Reductase iron-sulfur protein (SCO0922), Streptomyces coelicolor

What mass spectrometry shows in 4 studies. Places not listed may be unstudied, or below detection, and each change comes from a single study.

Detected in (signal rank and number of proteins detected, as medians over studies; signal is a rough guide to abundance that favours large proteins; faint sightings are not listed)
* cultured cells; #790 of 1900 (3 studies, 690 to 1300)

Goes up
* Streptomyces coelicolor colonies grown on SFM agar; strain 2H1A vs wild type: 1.6-fold (n=3)
* Streptomyces coelicolor colonies grown on SFM agar; strain 2H1I vs wild type: 2.5-fold (n=3)
* Streptomyces coelicolor colonies grown on SFM agar; strain 9H1A vs wild type: 9.5-fold (n=3)

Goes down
* mycelium of Streptomyces coelicolor M1152 from batch fermentations vs mycelium of Streptomyces coelicolor M145 from batch fermentations; M1152 vs M145 at 33 h after inoculation: 1.7-fold (n=3)